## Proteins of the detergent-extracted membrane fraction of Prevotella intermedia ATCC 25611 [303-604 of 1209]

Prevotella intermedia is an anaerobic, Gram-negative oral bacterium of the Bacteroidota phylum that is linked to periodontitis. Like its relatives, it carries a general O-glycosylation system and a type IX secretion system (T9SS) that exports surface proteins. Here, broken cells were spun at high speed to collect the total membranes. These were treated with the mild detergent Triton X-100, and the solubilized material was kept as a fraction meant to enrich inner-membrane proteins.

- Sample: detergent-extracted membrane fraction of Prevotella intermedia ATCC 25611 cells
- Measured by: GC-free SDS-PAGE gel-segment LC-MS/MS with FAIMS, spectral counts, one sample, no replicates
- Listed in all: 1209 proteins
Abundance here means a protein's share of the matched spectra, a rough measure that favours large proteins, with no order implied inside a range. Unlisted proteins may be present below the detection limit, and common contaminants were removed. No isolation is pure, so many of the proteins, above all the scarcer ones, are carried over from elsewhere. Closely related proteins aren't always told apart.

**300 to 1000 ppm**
- A0A2M8TM77, Outer membrane protein beta-barrel domain-containing protein
- acpP, Acyl carrier protein
- alaS, Alanine--tRNA ligase
- aspS, Aspartate--tRNA ligase
- batC, Putative aerotolerance-related exported protein BatC
- CLI71_01160, Heme-binding protein HmuY
- CLI71_01315, OsmC family peroxiredoxin
- CLI71_02475, YtxH domain-containing protein
- CLI71_02560, Phosphonate ABC transporter ATP-binding protein
- CLI71_02715, DUF3308 domain-containing protein
- CLI71_03050, Winged helix-turn-helix domain-containing protein
- CLI71_03905, 50S ribosomal protein L7/L12
- CLI71_03955, Uncharacterized protein
- CLI71_04185, Putative auto-transporter adhesin head GIN domain-containing protein
- CLI71_04190, ABC transporter ATP-binding protein
- CLI71_05115, Oxidoreductase
- CLI71_05365, Efflux transporter periplasmic adaptor subunit
- CLI71_05870, Serine hydrolase
- CLI71_06210, Cell surface protein
- CLI71_07460, NAD(P)-dependent oxidoreductase
- CLI71_08340, Flagellar motor protein MotA
- CLI71_08880, Small ribosomal subunit protein bS1
- CLI71_09040, DUF490 domain-containing protein
- CLI71_10755, PKD domain-containing protein
- CLI71_10825, Meso-diaminopimelate D-dehydrogenase
- CLI71_11500, SsuA/THI5-like domain-containing protein
- CLI71_11755, Lipoprotein
- CLI71_11850, starch synthase
- CLI71_12000, CDP-alcohol phosphatidyltransferase
- CLI71_12065, DUF4738 domain-containing protein
- clpB, Chaperone protein ClpB
- CTI16_00245, Leucine-rich repeat domain-containing protein
- CTI16_00350, NigD-like protein
- CTI16_01400, DNA topoisomerase II
- CTI16_02730, non-specific protein-tyrosine kinase
- CTI16_04095, NADH-quinone oxidoreductase subunit J
- CTI16_04715, Propionyl-CoA carboxylase beta chain
- CTI16_05325, Tyrosine phenol-lyase
- CTI16_06655, Adenylosuccinate lyase
- CTI16_08295, TonB-dependent receptor
- CTI16_08330, UDP-2,3-diacylglucosamine diphosphatase
- CTI16_09720, TIGR00341 family protein
- CTI16_10010, Aerotolerance regulator BatA
- CTI16_10080, RelA/SpoT family protein
- CTI16_10655, Nucleoside transporter/FeoB GTPase Gate domain-containing protein
- CTI16_11100, Peptidase M20
- CTI16_11975, Glutamine cyclotransferase
- CTI18_00550, DUF4595 domain-containing protein
- CTI18_01225, Secretion protein
- CTI18_02275, CARDB domain-containing protein
- CTI18_02500, Secretion protein
- CTI18_02665, LysR family transcriptional regulator
- CTI18_03825, Hemin-binding protein
- CTI18_03935, SusC/RagA family protein
- CTI18_04140, Probable peptidoglycan glycosyltransferase FtsW
- CTI18_04415, Sugar tyrosine-protein kinase
- CTI18_05390, Internalin
- CTI18_05555, Cell division protein FtsX
- CTI18_05880, Alpha-2-macroglobulin
- CTI18_06255, Uncharacterized protein
- CTI18_08745, Sodium:proton antiporter
- CTI18_08995, Lipocalin-like domain-containing protein
- CTI18_09100, Protein-export membrane protein SecG
- CTI18_11250, DUF4369 domain-containing protein
- CTI18_12165, Peptidase M64
- CTI18_12665, SAM-dependent methyltransferase
- CTM46_00915, GLPGLI family protein
- CTM46_01300, LicD family protein
- CTM46_01360, Uroporphyrinogen-III synthase
- CTM46_02925, RagB/SusD family nutrient uptake outer membrane protein
- CTM46_03435, ATPase
- CTM46_03810, DNA topoisomerase IV
- CTM46_03815, DUF3316 domain-containing protein
- CTM46_04020, DNA recombination protein RmuC
- CTM46_04625, Uncharacterized protein
- CTM46_05015, Uncharacterized protein
- CTM46_06115, Peptidase S41
- CTM46_06335, Probable ATP-binding protein YbiT
- CTM46_06510, Uncharacterized protein
- CTM46_06605, Porin
- CTM46_07070, Uncharacterized protein
- CTM46_07740, Glycosyl transferase family 2
- CTM50_00760, Phage holin family protein
- CTM50_00775, Pyruvate, phosphate dikinase
- CTM50_02870, NADH-quinone oxidoreductase subunit M
- CTM50_03145, Outer membrane protein
- CTM50_03345, Inositol-3-phosphate synthase
- CTM50_05630, Lipocalin-like domain-containing protein
- CTM50_05645, NfeD-like C-terminal domain-containing protein
- CTM50_06235, TPM domain-containing protein
- CTM50_06570, Lipocalin-like domain-containing protein
- CTM50_08450, Clostripain family protein
- CTM50_08800, DUF4294 domain-containing protein
- CTM50_11200, Probable queuosine precursor transporter
- CTM50_11225, Oxaloacetate decarboxylase
- CTM50_11445, 4-hydroxythreonine-4-phosphate dehydrogenase
- CTM53_00355, DUF5689 domain-containing protein
- CTM53_01600, DUF5020 domain-containing protein
- CTM53_01865, DUF1573 domain-containing protein
- CTM53_02605, N-acetylmuramoyl-L-alanine amidase
- CTM53_04585, Lipocalin-like domain-containing protein
- CTM53_04830, BAX inhibitor (BI)-1/YccA family protein
- CTM53_04995, Leucine-rich repeat domain-containing protein
- CTM53_05000, DUF2179 domain-containing protein
- CTM53_06300, DUF417 domain-containing protein
- CTM53_07080, Alpha/beta hydrolase
- CTM53_07375, DUF2179 domain-containing protein
- CTM53_07410, DUF3822 domain-containing protein
- CTM53_10535, Peptidase M23
- CTM53_11785, peptidylprolyl isomerase
- CTM58_00250, Organic solvent tolerance-like N-terminal domain-containing protein
- CTM58_00330, histidine kinase
- CTM58_00960, DNA starvation/stationary phase protection protein
- CTM58_01660, Sugar transferase
- CTM58_03090, Glycosyl transferase family 2
- CTM58_04180, FAD:protein FMN transferase
- CTM58_04750, DUF5103 domain-containing protein
- CTM58_04795, Suppressor of fused protein
- CTM58_05975, DUF3467 domain-containing protein
- CTM58_10190, Peptidylprolyl isomerase
- CTM58_10710, NADH-quinone oxidoreductase subunit L
- CTM58_12475, DUF58 domain-containing protein
- CTM58_12480, DUF4381 domain-containing protein
- CTM58_12535, Uncharacterized protein
- CTM59_01130, Hemin-binding protein
- CTM59_01315, DUF6383 domain-containing protein
- CTM59_02890, Chain-length determining protein
- CTM59_03450, Purine permease
- CTM59_04345, Bifunctional (P)ppGpp synthetase/guanosine-3',5'-bis(Diphosphate) 3'-pyrophosphohydrolase
- CTM59_04390, Uncharacterized protein
- CTM59_04665, Cytochrome C biogenesis protein
- CTM59_04670, ABC transporter
- CTM59_04735, Porin
- CTM59_07525, Collagen-binding protein
- CTM59_07530, GLPGLI family protein
- CTM59_08405, NADH-quinone oxidoreductase subunit NuoD
- CTM59_10285, Peptidase
- CTM59_11250, DUF3332 domain-containing protein
- CTM59_11375, 3-deoxy-D-manno-octulosonic acid transferase
- CTM59_12615, Sodium:proton antiporter
- CTM59_12690, TonB-dependent receptor
- CTM62_02880, 50S ribosomal protein L7/L12
- CTM62_03080, Lipocalin-like domain-containing protein
- CTM62_03310, Molecular chaperone DjlA
- CTM62_03660, Porin
- CTM62_05490, Peptidyl-prolyl cis-trans isomerase
- CTM62_05550, Lipoprotein
- CTM62_05570, Transporter
- CTM62_05895, Choline-binding protein
- CTM62_06805, NigD-like protein
- CTM62_07120, C4-dicarboxylate ABC transporter
- CTM62_07545, Peptidase S41
- CTM62_07825, Uncharacterized protein
- CTM62_08015, Cell shape-determining protein MreC
- CTM62_08490, MCE family protein
- CTM62_08575, Peptidase
- CTM62_08670, Uncharacterized protein
- CTM62_08920, Capsule assembly Wzi family protein
- CTM62_11425, Outer membrane protein beta-barrel domain-containing protein
- CTM62_11880, Nucleotidyltransferase
- CTM62_11935, Cytochrome C oxidase assembly protein
- CTM62_12345, Translocation and assembly module TamB C-terminal domain-containing protein
- CUB97_00770, Lipoprotein
- CUB97_00865, histidine kinase
- CUB97_01660, Cell envelope biogenesis protein OmpA
- CUB97_01760, MORN repeat protein
- CUB97_02675, Dihydroorotate dehydrogenase
- CUB97_02690, Uracil permease
- CUB97_03115, Uncharacterized protein
- CUB97_03870, Type IX secretion system membrane protein PorP/SprF
- CUB97_05085, Adhesin
- CUB97_05150, TonB-dependent receptor
- CUB97_05670, Uncharacterized protein
- CUB97_05830, ABC transporter permease
- CUB97_06190, T9SS C-terminal target domain-containing protein
- CUB97_06665, Sulfatase N-terminal domain-containing protein
- CUB97_07195, Peptidyl-prolyl cis-trans isomerase
- CUB97_09645, Por secretion system protein
- CUB97_10955, Cell surface protein
- CUB97_11645, Peptidase
- CUB97_11655, DKNYY family protein
- CUB97_11750, Protoporphyrin IX magnesium chelatase
- CUC04_02410, BspA family leucine-rich repeat surface protein
- CUC04_05490, Outer membrane protein SusF N-terminal domain-containing protein
- CUC04_06605, N-acetyltransferase
- CUC04_07385, DUF6089 domain-containing protein
- CUC04_08650, DUF4270 domain-containing protein
- CUC04_09825, DUF3298 domain-containing protein
- CUC04_10730, DUF4296 domain-containing protein
- CUC04_10990, Peptidase M16
- D2S45_00660, 50S ribosomal protein L7/L12
- D2S45_01150, Purine nucleoside phosphorylase
- D2S45_01330, DUF4738 domain-containing protein
- D2S45_01510, Type IX secretion system membrane protein PorP/SprF
- D2S45_04100, DUF349 domain-containing protein
- D2S45_04230, Leucine-rich repeat domain-containing protein
- D2S45_04795, ABC transporter ATP-binding protein
- D2S45_04855, YihY/virulence factor BrkB family protein
- D2S45_06220, Polysaccharide export protein
- D2S45_07115, UPF0104 family protein
- D2S45_08730, VWA domain-containing protein
- D2S45_08955, Glycosyl hydrolase family 25
- D2S45_09500, Peptidase
- dacB, D-alanyl-D-alanine carboxypeptidase/D-alanyl-D-alanine-endopeptidase
- deoC, Deoxyribose-phosphate aldolase
- dnaJ, Chaperone protein DnaJ
- dnaN, Beta sliding clamp
- ettA, Energy-dependent translational throttle protein EttA
- fabG, 3-oxoacyl-[acyl-carrier-protein] reductase
- fba, Fructose-1,6-bisphosphate aldolase, class II
- fruA, Fructanase
- glmS, Glutamine--fructose-6-phosphate aminotransferase [isomerizing]
- gltX, Glutamate--tRNA ligase
- gpmI, 2,3-bisphosphoglycerate-independent phosphoglycerate mutase
- leuS, Leucine--tRNA ligase
- lon, Lon protease
- metG, Methionine--tRNA ligase
- mltG, Endolytic murein transglycosylase
- mscL, Large-conductance mechanosensitive channel
- nadE, Glutamine-dependent NAD(+) synthetase
- nqrA, Na(+)-translocating NADH-quinone reductase subunit A
- nrdD, Anaerobic ribonucleoside-triphosphate reductase
- nucD, Nuclease
- nuoH, NADH-quinone oxidoreductase subunit H
- nuoN, NADH-quinone oxidoreductase subunit N
- nusA, Transcription termination/antitermination protein NusA
- pdxS, Pyridoxal 5'-phosphate synthase subunit PdxS
- pheT, Phenylalanine--tRNA ligase beta subunit
- PhoC, Acid phosphatase
- PI172_0022, L-threonine 3-dehydrogenase
- PI172_0086, Outer membrane protein H
- PI172_0325, PASTA domain-containing protein
- PI172_0556, Sulfate permease
- PI172_0602, Type IX secretion system protein PorV domain-containing protein
- PI172_0696, Membrane protein, putative
- PI172_0725, Cell surface protein
- PI172_1014, Chitinase
- PI172_1094, histidine kinase
- PI172_1304, D-3-phosphoglycerate dehydrogenase
- PI172_1346, Phosphoglycerol transferase
- PI172_1392, Peptidase M6
- PI172_1433, Cell surface protein
- PI172_1550, Transcription termination protein NusB
- PI172_1563, Acyl-CoA dehydrogenase
- PI172_2079, Translation elongation factor P
- PI172_2122, Uncharacterized protein
- PI172_2246, BatD
- PI172_2356, Thioredoxin reductase
- PIOMA14_II_0220, Cleaved adhesin domain-containing protein
- PIOMA14_II_0629, DUF4835 domain-containing protein
- PIOMA14_II_0631, Putative DNA polymerase III epsilon subunit
- PIOMA14_II_0734, Putative peptidase S41
- PIOMA14_I_0091, Polysaccharide biosynthesis/export protein
- PIOMA14_I_0352, histidine kinase
- PIOMA14_I_0531, Peptidase
- PIOMA14_I_0630, Glutathione peroxidase
- PIOMA14_I_0797, Putative permease
- PIOMA14_I_0803, Large ribosomal subunit protein bL12 C-terminal domain-containing protein
- PIOMA14_I_1237, CARDB domain-containing protein
- PIOMA14_I_1245, Probable outer membrane protein OmpH
- PIOMA14_I_1457, Putative TonB dependent receptor
- PIOMA14_I_1465, TPR domain protein with HTH18 domain
- PIOMA14_I_1577, P-type Ca(2+) transporter
- PIOMA14_I_1603, Right handed beta helix domain-containing protein
- PIOMA14_I_1606, Nucleoside transporter/FeoB GTPase Gate domain-containing protein
- PIOMA14_I_1748, Alpha-amylase
- PIOMA14_I_1800, Putative peptidyl-prolyl cis-trans isomerase
- PIOMA14_I_1882, OmpA-like domain-containing protein
- PIOMA14_I_1893, Leucine rich repeat protein
- PIOMA14_I_1943, Uncharacterized protein
- pnp, Polyribonucleotide nucleotidyltransferase
- proS, Proline--tRNA ligase
- purL, Phosphoribosylformylglycinamidine synthase
- Q5XW15, Glutamate synthase small subunit
- queF, NADPH-dependent 7-cyano-7-deazaguanine reductase
- rpoB, DNA-directed RNA polymerase subunit beta
- rpoC, DNA-directed RNA polymerase subunit beta'
- rpsC, Small ribosomal subunit protein uS3
- rpsF, Small ribosomal subunit protein bS6
- secA, Protein translocase subunit SecA
- sucD, Succinate--CoA ligase
- tig, Trigger factor
- trxA, Thioredoxin
- tyrS, Tyrosine--tRNA ligase
- yajC, Sec translocon accessory complex subunit YajC

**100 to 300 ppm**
- A0A2D3LLQ3, Formylglycine-generating enzyme family protein
- CLI71_01570, UPF0145 protein CLI71_01570
- CLI71_03755, ABC transporter permease
- CTI16_01260, Secretion protein
- CTI18_02550, Uncharacterized protein
- CTI18_03945, T9SS C-terminal target domain-containing protein
- CTI18_07910, Uncharacterized protein
- CTI18_12775, Alkaline protease
- CTM53_10850, Leucine-rich repeat domain-containing protein
- CTM62_07415, Uncharacterized protein
- CUB97_01450, Ribonuclease E/G
- gcvPA, Probable glycine dehydrogenase (decarboxylating) subunit 1
- pdxT, Pyridoxal 5'-phosphate synthase subunit PdxT
- PI172_1119, UDP-N-acetylglucosamine 4,6-dehydratase
- PI172_1341, Branched-chain-amino-acid aminotransferase
- PIOMA14_I_0038, Glucose-1-phosphate thymidylyltransferase
- PIOMA14_I_1877, TonB-dependent outer membrane receptor